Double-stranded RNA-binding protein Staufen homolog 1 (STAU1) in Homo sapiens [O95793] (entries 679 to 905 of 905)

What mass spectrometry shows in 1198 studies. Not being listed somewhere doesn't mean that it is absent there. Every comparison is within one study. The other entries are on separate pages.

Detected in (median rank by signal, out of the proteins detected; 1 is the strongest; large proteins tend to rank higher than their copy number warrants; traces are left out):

• hippocampus [no. 2900 of 4700 (2 studies, 2200 to 3600)]
• naive T cells [no. 3100 of 5400 (1 study)]
• cerebral cortex [no. 3400 of 6200 (2 studies, 3100 to 3600)]
• LM3 cells [no. 3200 of 5300 (1 study)]
• urinary bladder [no. 3000 of 4600 (1 study)]
• white matter [no. 3700 of 6900 (1 study)]
• HSMM-C3 cells [no. 2800 of 4100 (1 study)]
• intermediate monocytes [no. 2900 of 4100 (1 study)]
• peripheral blood AML blasts [no. 3300 of 5500 (1 study)]
• transplanted colon organoids [no. 3100 of 4700 (1 study)]
• peripheral blood mononuclear cells [no. 3600 of 6300 (3 studies, 3400 to 3600)]
• skull [no. 3300 of 5100 (1 study)]
• CD4+ CAR-T cells [no. 3300 of 5100 (1 study)]
• entorhinal cortex [no. 3200 of 4800 (1 study)]
• memory T cells [no. 3600 of 5500 (1 study)]
• pelvis [no. 3700 of 5400 (1 study)]
• HEL cells [no. 3700 of 5500 (1 study)]
• pelvis bone marrow [no. 3800 of 5500 (1 study)]
• thoracic aorta [no. 4500 of 6800 (1 study)]

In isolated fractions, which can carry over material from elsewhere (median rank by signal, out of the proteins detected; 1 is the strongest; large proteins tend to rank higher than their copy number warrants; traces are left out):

• HEK293 cells, polysome fractions 9-10 [no. 130 of 2900 (1 study)]
• HEK293T cells, microsomes [no. 230 of 6400 (1 study)]
• PC-3 cells, membranes [no. 200 of 4600 (1 study)]
• HEK293F cells, sucrose cushion pellet [no. 140 of 2000 (1 study)]
• fibroblasts, ribosomes [no. 65 of 400 (1 study)]
• fibroblasts, organelles (Homo sapiens with Murine respirovirus) [no. 290 of 6700 (1 study)]
• fibroblasts, organelles [no. 290 of 6700 (1 study)]
• Huh7 cells, polysomes (Homo sapiens with Zika virus) [no. 110 of 960 (1 study)]
• Huh7 cells, polysomes [no. 120 of 990 (1 study)]
• Huh7 cells, polysomes (Homo sapiens with Poliovirus) [no. 130 of 990 (1 study)]
• Huh7 cells, polysomes (Homo sapiens with Dengue virus) [no. 120 of 880 (1 study)]
• HEK293 cells, polysome fractions 11-20 [no. 200 of 2300 (1 study)]
• SW1353 cells, ribosomes [no. 99 of 360 (1 study)]
• HEK293F cells, nucleus [no. 410 of 5100 (1 study)]
• HEK293 cells, Sarkosyl-soluble fraction [no. 340 of 3300 (1 study)]
• HEK293F cells, cytoplasm [no. 470 of 5700 (1 study)]
• LS1034 cells, culture medium [no. 550 of 5700 (1 study)]
• U2OS cells, microtubule-enriched residue [no. 400 of 2800 (1 study)]
• mammary epithelial cells, ribosomes [no. 240 of 880 (1 study)]
• rhabdomyosarcoma cells, membranes [no. 550 of 4500 (1 study)]
• H1299 cells, nuclear inclusions [no. 480 of 3300 (1 study)]
• RPE1 cells, chromatin [no. 640 of 4600 (1 study)]
• virions (Zaire ebolavirus with Homo sapiens) [no. 550 of 3300 (1 study)]
• adipocytes, mitochondria [no. 450 of 2000 (1 study)]
• U2OS cells, chromatin [no. 650 of 3600 (2 studies, 370 to 940)]
• C-33 A cells, cytoplasm [no. 530 of 2300 (1 study)]
• fibroblasts, nucleus (Homo sapiens with Murine respirovirus) [no. 910 of 6600 (1 study)]
• fibroblasts, nucleus [no. 910 of 6600 (1 study)]
• IMR-90 cells, insoluble fraction [no. 990 of 7300 (1 study)]
• hippocampus, RIPA buffer extract [no. 760 of 4200 (1 study)]
• iPSC-derived cardiac fibroblast matrix, decellularized extracellular matrix [no. 910 of 5700 (1 study)]
• HEK293 cells, chromatin [no. 830 of 4500 (1 study)]
• BEAS-2B cells, cytoplasm [no. 770 of 3800 (1 study)]
• SiHa cells, cytoplasm [no. 590 of 2200 (1 study)]
• HEK293F cells, cytosol [no. 700 of 2900 (1 study)]
• trophectoderm stem cells, nanovesicles [no. 600 of 2100 (1 study)]
• Huh7 cells, cytoplasm [no. 1000 of 5700 (1 study)]
• PC-3 cells, extracellular vesicles [no. 820 of 3600 (1 study)]
• pancreatic cancer cell lines, cell surface [no. 840 of 3600 (1 study)]
• T128 cells, cell surface [no. 800 of 2800 (1 study)]
• engineered vascular tissue, ECM-enriched extract (guanidine) [no. 1400 of 7800 (1 study)]
• fetal cortex cerebroids, soluble ECM fraction [no. 830 of 2800 (1 study)]
• pancreatic cancer cell lines, culture medium [no. 1000 of 4100 (1 study)]
• lung cancer cell lines, culture medium [no. 1000 of 4100 (1 study)]
• naive pluripotent stem cells, chromatin [no. 1200 of 5600 (1 study)]
• hippocampus, lysis buffer extract [no. 1100 of 4300 (1 study)]
• liver, low-speed pellet [no. 1000 of 3600 (1 study)]
• HEK293 cells, cytosol [no. 1000 of 3500 (1 study)]
• colorectal cancer organoids, culture medium [no. 1100 of 3700 (1 study)]
• fibroblasts, cytosol [no. 1400 of 6100 (1 study)]
• HBEC34-KT cells, culture medium [no. 1300 of 5000 (1 study)]
• colorectal cancer cell lines, culture medium [no. 1200 of 4100 (1 study)]
• fibroblasts, cytosol (Homo sapiens with Murine respirovirus) [no. 1400 of 5900 (1 study)]
• glioblastoma cells, mitochondria-associated membranes [no. 1600 of 7500 (1 study)]
• cancer-associated fibroblasts, culture medium [no. 1200 of 4100 (1 study)]
• MDA-MB-231 cells, nucleus [no. 1300 of 4600 (1 study)]
• foreskin fibroblasts, cytoplasm [no. 1500 of 5900 (1 study)]
• HEK293 cells, mitochondria [no. 1800 of 7000 (2 studies, 1600 to 1900)]
• engineered vascular tissue, soluble extract [no. 2400 of 8100 (1 study)]

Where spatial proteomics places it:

• ribosome [U2OS cells, SGBS adipocytes, THP-1 cells, iNeurons, CFBE41o- cells]
• nucleus (UniProt gives cytoplasm and rough endoplasmic reticulum) [U2OS cells, NCI-H1568 cells, NCI-H1975 cells, NCI-H2009 cells, NCI-H727 cells]
• high-density nucleosol, including ribosome [HCC827 cells, MCF7 cells, NCI-H322 cells, U251 cells]

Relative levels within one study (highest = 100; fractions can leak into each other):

• HCC1419 cells 100, BT-20 cells 52, SUM149PT cells 46, T47D cells 45, down to HCC1143 cells 33
• UT-7 cells 100, KG-1a cells 84, NB4 cells 84, KG-1 cells 81, down to MOLM-13 cells 25
• SU.86.86 cells 100, COR-L24 cells 63, KYSE-270 cells 52, TT cells 47
• 2102Ep cells 100, embryonic stem cells 61, foreskin fibroblasts 44
• HFE cells 100, MKN cells 73, NUGC cells 42
• fractions of trophectoderm stem cells: nanovesicles 100, whole 45, extracellular vesicles 20
• CAL-33 cells 100, SK-N-AS cells 50, HEK293T cells 45, Jurkat cells 27
• MCF7 cells 100, BLM cells 84, NCI-H2030 cells 79, NCI-H1975 cells 75, down to Jurkat cells 32
• AsPC-1 cells 100, MIA PaCa-2 cells 85, HPAC cells 74, Panc 10.05 cells 72, down to PANC-1 cells 52
• GIN31 cells membranes 100, GIN8 cells membranes 81, astrocytes membranes 40, GIN28 cells membranes 34
• KURAMOCHI cells 100, NIH:OVCAR-3 cells 82, IGROV1 cells 79, SK-OV-3 cells 78, down to A2780 cells 26
• fractions of HEK293T cells: microsomes 100, REEP5-positive ER membrane vesicles 35, whole 23
• fractions of HEK293T cells: microsomes 100, SEC61b-positive ER membrane vesicles 60, whole 27

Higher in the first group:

• 22Rv1 prostate cancer cells vs benign RWPE-1 cells, both in MEM [human 22Rv1 prostate cancer cells vs human RWPE-1 benign prostate epithelial cells]: 2.1x (n=3)
• nsp15 K290A EndoU mutant vs wild-type SARS-CoV-2 (72 h) [human stem cell-derived lung alveolar type II epithelial cells]: 1.7x (n=3)
• EBV infection (2 days) vs uninfected [primary B cells isolated from human peripheral blood and cultured]: 1.6x (n=3)
• EBV infection (4 days) vs uninfected [primary B cells isolated from human peripheral blood and cultured]: 1.8x (n=3)
• EBV infection (7 days) vs uninfected [primary B cells isolated from human peripheral blood and cultured]: 2x (n=3)
• EBV infection (14 days) vs uninfected [primary B cells isolated from human peripheral blood and cultured]: 2x (n=3)
• EBV infection (28 days) vs uninfected [primary B cells isolated from human peripheral blood and cultured]: 2.3x (n=3)
• triple-negative breast tumor vs matched adjacent non-tumor tissue [surgically resected breast tissue from patients with triple-negative breast cancer]: 2.4x (n=9)
• BT-549 triple-negative breast cancer cells vs non-tumorigenic MCF-10A cells [human BT-549 breast cancer cells vs human MCF-10A breast epithelial cells]: 2.2x (n=9)
• 48 h after BCR stimulation vs before stimulation [primary chronic lymphocytic leukemia B cells from peripheral blood of patients, cultured ex vivo]: 2.3x (n=6)
• 96 h after BCR stimulation vs before stimulation [primary chronic lymphocytic leukemia B cells from peripheral blood of patients, cultured ex vivo]: 2x (n=6)
• colon tumour vs non-tumour mucosa [extracellular vesicles isolated from the interstitium of human colon tissue]: 2.7x (n=10)
• primary colorectal cancer tumour vs normal colon tissue [formalin-fixed paraffin-embedded tissue from colorectal cancer patients]: 3x (n=16)
• primary colorectal carcinoma vs normal adjacent mucosa [colon tissue of patients with metastatic colorectal cancer]: 2.4x (n=4)
• colorectal cancer tumor vs adjacent normal tissue [colon tissue from colorectal cancer patients]: 1.7x (n=45)
• colorectal cancer vs adenoma [colorectal carcinoma tissue vs colorectal adenoma tissue]: 1.5x (n=30)
• cerebral amyloid angiopathy vs non-demented controls (Braak 0-3) [frontal cortex tissue homogenates from human donors]: 2.4x (n=5)
• elafibranor (5x Cmax, 7 days) vs DMSO vehicle [3D spheroids of primary human hepatocytes]: 1.9x (n=5)
• MERS-CoV infection (24 h) vs mock [human Huh7 hepatoma cells]: 1.4x (n=3)
• 9 days of differentiation vs undifferentiated iPSCs [human iPSC-derived NGN2-induced glial-free excitatory neurons (igNeurons) differentiated from iPSCs]: 2.9x (n=3)
• day 40 neurons vs undifferentiated iPSCs [human iPSC-derived NGN2-induced glial-free excitatory neurons (igNeurons) differentiated from iPSCs]: 8.4x (n=3)
• JC polyomavirus infection (day 14) vs mock infection [small extracellular vesicles from the supernatant of human iPSC-derived astrocytes]: 2.3x (n=4)
• JC polyomavirus infection (day 21) vs mock infection [small extracellular vesicles from the supernatant of human iPSC-derived astrocytes]: 3.1x (n=4)
• JC polyomavirus infection (day 28) vs mock infection [small extracellular vesicles from the supernatant of human iPSC-derived astrocytes]: 3.7x (n=4)
• chronic BRAF-inhibitor resistant vs parental, both DMSO-treated [human K029A melanoma cells]: 1.6x (n=3)
• severe alcohol-related hepatitis vs healthy liver [RIPA-soluble protein fraction of human liver tissue]: 1.7x (n=11)
• LNCaP prostate cancer cells vs benign RWPE-1 cells, both in MEM [human LNCaP prostate cancer cells vs human RWPE-1 benign prostate epithelial cells]: 1.7x (n=3)
• stimulation (anti-CD3/CD28, IL-12, IL-18, 18 h) vs IL-2 only [IL-2 expanded human MAIT cells isolated from blood and cultured]: 1.7x (n=4)
• FGF2 (24 h) vs control [human MCF-7 breast cancer cells]: 1.7x (n=3)
• cisplatin-resistant vs cisplatin-sensitive [human MDA-MB-231 triple-negative breast cancer cells]: 1.8x (n=3)
• cisplatin-resistant vs cisplatin-sensitive [human MDA-MB-231 triple-negative breast cancer cells]: 1.6x (n=3)
• MDA-MB-231 triple-negative breast cancer cells vs non-tumorigenic MCF-10A cells [human MDA-MB-231 breast cancer cells vs human MCF-10A breast epithelial cells]: 2.2x (n=9)
• TGFb1 (20 ng/ml, 5 h) vs untreated, both with SETDB1 knockdown [conditioned medium of immortalized Duchenne muscular dystrophy human myotubes]: 2.7x (n=3)
• acinar cell carcinoma vs normal [formalin-fixed paraffin-embedded pancreas tissue from people]: 2.3x (n=9)
• pancreatoblastoma vs normal [formalin-fixed paraffin-embedded pancreas tissue from people]: 1.9x (n=9)
• pancreatic ductal adenocarcinoma vs normal [formalin-fixed paraffin-embedded pancreas tissue from people]: 1.8x (n=9)
• PC3 prostate cancer cells vs benign RWPE-1 cells, both in MEM [human PC3 prostate cancer cells vs human RWPE-1 benign prostate epithelial cells]: 3.4x (n=3)
• 12 h after enzymatic dissociation vs undissociated monolayer [human induced pluripotent stem cell-derived retinal pigment epithelium monolayers]: 1.4x (n=3)
• 48 h after enzymatic dissociation vs undissociated monolayer [human induced pluripotent stem cell-derived retinal pigment epithelium monolayers]: 1.5x (n=3)
• rosiglitazone vs DMSO (4 days) [in vitro differentiated human SGBS adipocytes]: 1.7x (n=4)
• 10 µM TBBPS vs DMSO (4 days) [in vitro differentiated human SGBS adipocytes]: 1.6x (n=4)
• 10 µM TCBPS vs DMSO (4 days) [in vitro differentiated human SGBS adipocytes]: 1.5x (n=4)
• rosiglitazone vs DMSO (8 days) [in vitro differentiated human SGBS adipocytes]: 1.8x (n=3); this study has 2 more such comparisons
• chronic vs acute stimulation at day 8 [in vitro stimulated primary human T cells]: 1.5x (n=3)

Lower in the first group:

• TGS1 knockdown vs control shRNA [human acute myeloid leukaemia cells]: 1.6x (n=3)
• prototypic OROV BeAn infection vs mock [brain organoids derived from human induced pluripotent stem cells]: 2.6x (n=3)
• novel reassortant OROV infection vs mock [brain organoids derived from human induced pluripotent stem cells]: 2.3x (n=3)
• day 120 vs day 0 of differentiation [human cerebral organoids derived from stem cells]: 1.3x (n=4)
• cortical organoids (IDMA medium) vs undifferentiated iPSCs [10-week cortical organoids differentiated from human induced pluripotent stem cells vs human induced pluripotent stem cells (UCLiOO017-A-1 line)]: 2.7x (n=3)
• cortical organoids (BrainPhys medium) vs undifferentiated iPSCs [10-week cortical organoids differentiated from human induced pluripotent stem cells vs human induced pluripotent stem cells (UCLiOO017-A-1 line)]: 5.1x (n=3)
• FBL knockdown vs scrambled control, 48 h [cultured human cells]: 1.3x (n=3)
• FBL knockdown vs scrambled control, 96 h [cultured human cells]: 1.4x (n=3)
• embryoid body differentiation vs undifferentiated stem cells [embryoid bodies differentiated from human H9 embryonic stem cells vs human H9 embryonic stem cells]: 1.4x (n=3)
• embryoid body differentiation vs undifferentiated stem cells [embryoid bodies differentiated from human HS980 embryonic stem cells vs human HS980 embryonic stem cells]: 1.5x (n=3)
• SBDS siRNA vs AllStars control siRNA, 2 days [human foreskin fibroblast line hFF]: 1.5x (n=3)
• SBDS siRNA vs AllStars control siRNA, 4 days [human foreskin fibroblast line hFF]: 1.3x (n=3)
• MRPS27 knockout vs wild type [human HEK293 cells]: 1.9x (n=4)
• COX6B1 knockout vs wild type [human HEK293 cells]: 1.5x (n=3)
• DMAC1 knockout vs wild type [human HEK293T cells]: 1.7x (n=3)
• cysteine-free medium vs complete medium (24 h) [human HEK293T cells]: 1.7x (n=4)
• day 12 of hepatogenic differentiation vs day 0 undifferentiated [human induced pluripotent stem cells undergoing hepatogenic differentiation]: 2.5x (n=4)
• day 12 of HC3X differentiation vs day 0 undifferentiated [human induced pluripotent stem cells undergoing hepatogenic differentiation]: 2.6x (n=4)
• day 20 of HC3X differentiation vs day 0 undifferentiated [human induced pluripotent stem cells undergoing hepatogenic differentiation]: 2.7x (n=4)
• Ngn2-induced neurons (18 days) vs hiPSCs [human hiPSC-derived Ngn2-induced neurons vs human hiPSCs]: 2x (n=2)
• day 2 vs day 0 of neuronal differentiation [H9 human embryonic stem cells differentiating into induced neurons by NGN2 induction]: 1.4x (n=2)
• day 4 vs day 0 of neuronal differentiation [H9 human embryonic stem cells differentiating into induced neurons by NGN2 induction]: 1.6x (n=2)
• day 6 vs day 0 of neuronal differentiation [H9 human embryonic stem cells differentiating into induced neurons by NGN2 induction]: 1.6x (n=2)
• day 8 vs day 0 of neuronal differentiation [H9 human embryonic stem cells differentiating into induced neurons by NGN2 induction]: 1.6x (n=2); this study has 2 more such comparisons
• day 7 of neuronal induction vs undifferentiated iPSCs [human iPSC-derived cells carrying doxycycline-inducible NGN2, cultured feeder-free]: 2.1x (n=3)
• day 14 of neuronal induction vs undifferentiated iPSCs [human iPSC-derived cells carrying doxycycline-inducible NGN2, cultured feeder-free]: 2.7x (n=3)
• iPSC 201B7 vs parental dermal fibroblasts [human induced pluripotent stem cells 201B7 vs human dermal fibroblasts HDF1388 in culture]: 2.2x (n=3)
• day 3 of neuronal differentiation vs undifferentiated iPSCs [human KOLF2.1J iPSCs differentiated into neurons in culture]: 1.8x (n=5)
• day 7 of neuronal differentiation vs undifferentiated iPSCs [human KOLF2.1J iPSCs differentiated into neurons in culture]: 2.2x (n=5)
• day 10 of neuronal differentiation vs undifferentiated iPSCs [human KOLF2.1J iPSCs differentiated into neurons in culture]: 2.2x (n=5)
• day 14 of neuronal differentiation vs undifferentiated iPSCs [human KOLF2.1J iPSCs differentiated into neurons in culture]: 2.4x (n=5); this study has 2 more such comparisons
• day 7 of differentiation vs day 0 iPSCs [human Ff-I01 iPSCs differentiated into hepatocyte-like cells in 2D culture]: 1.3x (n=3)
• day 13 of differentiation vs day 0 iPSCs [human Ff-I01 iPSCs differentiated into hepatocyte-like cells in 2D culture]: 1.3x (n=3)
• 100 nM CG-428 (2 h) vs DMSO [human KM-12 colorectal cancer cells]: 4.9x (n=3)
• 100 nM JWJ-378 (6 h) vs DMSO [human KM-12 colorectal cancer cells]: 5.8x (n=3)
• differentiation day 1 (24 h) vs proliferating myoblasts (day -1) [immortalized human KM155C25 skeletal muscle satellite cells]: 1.5x (n=3)
• differentiation day 2 (48 h) vs proliferating myoblasts (day -1) [immortalized human KM155C25 skeletal muscle satellite cells]: 1.4x (n=3)
• differentiation day 3 (72 h) vs proliferating myoblasts (day -1) [immortalized human KM155C25 skeletal muscle satellite cells]: 1.3x (n=3)
• differentiation day 4 (96 h) vs proliferating myoblasts (day -1) [immortalized human KM155C25 skeletal muscle satellite cells]: 1.4x (n=3)
• compound T (48 h) vs DMSO [human LNCaP cells]: 1.6x (n=3)
• STARD7 shRNA knockdown vs control shRNA [human MCF7 breast cancer cells]: 1.5x (n=3)
• ALKAL2 with lorlatinib vs ALKAL2 alone, 24 h [human NB1 neuroblastoma cells]: 1.3x (n=2)
• compound T (48 h) vs DMSO [human NCI-H660 cells]: 1.7x (n=3)
• ZNF217 knockout vs wild type [human RC-K8 lymphoma cell clones]: 1.4x (n=4)
• STAU1 knockdown vs control [human RD embryonal rhabdomyosarcoma cells]: 4.2x (n=3)
• day 3 vs day 0 of neuronal induction, 2D culture [human ReNcell neural stem cells differentiated into neurons]: 1.5x (n=2)
• day 8 vs day 0 of neuronal induction, 2D culture [human ReNcell neural stem cells differentiated into neurons]: 1.5x (n=2)
• day 18 vs day 0 of neuronal induction, 2D culture [human ReNcell neural stem cells differentiated into neurons]: 1.4x (n=2)
• day 8 vs day 0 of neuronal induction, 3D culture [human ReNcell neural stem cells differentiated into neurons]: 1.4x (n=2)
• day 18 vs day 0 of neuronal induction, 3D culture [human ReNcell neural stem cells differentiated into neurons]: 1.8x (n=2)
• KSFM vs MEM culture medium in RWPE-1 cells [human RWPE-1 benign prostate epithelial cells]: 1.6x (n=3)
• 10 µM TBBPA vs DMSO (8 days) [in vitro differentiated human SGBS adipocytes]: 1.7x (n=4)
• SW620 vs SW480 cells [human SW620 colorectal adenocarcinoma cells vs human SW480 colorectal adenocarcinoma cells]: 1.5x (n=3)
• Semliki Forest virus infection vs mock [human THP-1 cells]: 1.8x (n=4)
• MVA infection (12 h) vs mock-infected (12 h) [PMA-differentiated human THP-1 macrophages]: 1.4x (n=2)
• MVA infection with cytosine arabinoside (12 h) vs mock-infected (12 h) [PMA-differentiated human THP-1 macrophages]: 1.3x (n=2)
• etoposide-resistant WERI-ETOR vs parental WERI-RB1 [human WERI-RB1 retinoblastoma cells]: 1.8x (n=5)

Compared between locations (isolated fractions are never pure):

• embryonal carcinoma cells vs foreskin fibroblasts [Homo sapiens]: 2.4x higher (n=3)
• late vs early endosomes, infected without amphotericin B [Homo sapiens A549 cells]: 1.8x lower (n=3)
• immune-enriched vs tumor-enriched cellular neighborhood [archival FFPE triple-negative breast cancer tissue, laser-microdissected cellular neighborhoods]: 2x lower (n=4)
• membrane/organelle fraction vs cytosol, resting cells [Homo sapiens CD4+ T cells]: 1.8x lower (n=3)
• nucleus vs cytoplasm in mock-infected cells [Homo sapiens cultured cells]: 2.6x higher (n=4)
• supermeres vs extracellular vesicle pellet, 2D culture [conditioned medium of human DiFi colorectal cancer cells]: quantified only in Supermere 2D (n=3)
• FOXJ1-positive vs FOXJ1-negative epithelium [laser-microdissected epithelial cells from human fallopian tube lesions and high-grade serous carcinoma]: 1.6x higher (n=25)
• foreskin fibroblasts vs HS980 embryonic stem cells [Homo sapiens]: 1.3x lower (n=3)
• microsomes vs cell lysate [human HEK293T cells expressing cleavable epitope-tagged REEP5]: 4.1x higher (n=3)
• microsomes vs cell lysate [human HEK293T cells expressing cleavable epitope-tagged SEC61b]: 3.5x higher (n=3)
• Huh-7 Lunet hepatoma cells vs HEK293 cells [Homo sapiens]: 1.9x higher (n=4)
• neurites vs somata, wild-type ZNF804A [Homo sapiens iPSC-derived cortical neurons]: 1.7x lower (n=5)
• 100,000 g pellet vs 10,000 g pellet [extracellular vesicles from conditioned medium of human Jurkat cells]: 1.8x lower (n=3)
• KURAMOCHI vs CAOV3 cells [Homo sapiens]: 2.9x higher (n=6)
• MCF-7 vs HEK293 cells [Homo sapiens]: 1.9x higher (n=3)
• hSYN1::dTomato+ neurons vs SOX2::EGFP+ progenitors at day 90 [Homo sapiens]: 1.3x higher (n=3)
• SCC-25 cells vs HSC-6 cells [Homo sapiens]: 2.2x lower (n=3)
• small membrane-bound remnants vs cell lysate [human SW620 colorectal cancer cells]: 1.9x lower (n=3)
• extracellular vesicles vs whole cell lysate [Homo sapiens trophectoderm stem cells]: 2.2x lower (n=6)

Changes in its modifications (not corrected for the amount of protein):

• K155 ubiquitination (GlyGly-Lys) (O95793): SARS-CoV-2 infection (24 h) vs mock [human A549-ACE2 cells]: 2.3x lower (n=4)
• S176 phosphorylation (O95793): 10% serum (10 min) vs untreated [human cardiac myocytes (HCM) in culture]: 1.9x higher (n=4)
• S208 phosphorylation (O95793): LB-100 (4 µM, 12 h) vs untreated [human SW-480 colorectal adenocarcinoma cells]: quantified only in LB-100 (n=4)
• S278 phosphorylation (O95793): activation for 6 h vs unstimulated [human Jurkat T cells]: 2.7x higher (n=3)
• S278 phosphorylation (O95793): activation for 18 h vs unstimulated [human Jurkat T cells]: 3.1x higher (n=3)
• S278 phosphorylation (O95793): 10% serum (10 min) vs untreated [human ML-1 cells]: 11x lower (n=4)
• S278 phosphorylation (O95793): 4 days vs 0 min of differentiation [human pluripotent stem cells differentiating into cerebral organoids]: 1.4x lower (n=4)
• S278 phosphorylation (O95793): 8 days vs 0 min of differentiation [human pluripotent stem cells differentiating into cerebral organoids]: 1.4x lower (n=4)
• S278 phosphorylation (O95793): MRTX1257 (72 h) vs DMSO [human SW837 colorectal cancer cells]: 1.5x lower (n=4)
• T372 phosphorylation (O95793): MRTX1257 (24 h) vs DMSO [human MIA PaCa-2 pancreatic cancer cells]: 2.8x lower (n=4)
• T372 phosphorylation (O95793): LB-100 (4 µM, 12 h) vs untreated [human SW-480 colorectal adenocarcinoma cells]: 4.3x higher (n=4)
• Y305 phosphorylation (O95793): 10% serum (10 min) vs untreated [human BT-474 cells]: 7.5x higher (n=4)
• Y305 phosphorylation (O95793): 10% serum (10 min) vs untreated [human DLD-1 cells]: 53x higher (n=4)